VIT_14s0171g00100 (Phytocyanin domain-containing protein) in Vitis vinifera

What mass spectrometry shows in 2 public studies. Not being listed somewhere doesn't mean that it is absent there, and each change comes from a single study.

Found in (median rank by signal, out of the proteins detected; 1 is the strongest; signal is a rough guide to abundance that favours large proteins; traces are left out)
* leaf petiole — no. 870 of 3900 (1 study)
* leaf petiole (Vitis vinifera with Grapevine red blotch virus) — no. 910 of 4000 (1 study)

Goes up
* veraison vs pre-veraison [berry mesocarp of Niagara Rosada grapevine]: 21x (n=3)
* post-veraison vs pre-veraison [berry mesocarp of Niagara Rosada grapevine]: 98x (n=3)
* post-veraison vs veraison [berry mesocarp of Niagara Rosada grapevine]: 4.8x (n=3)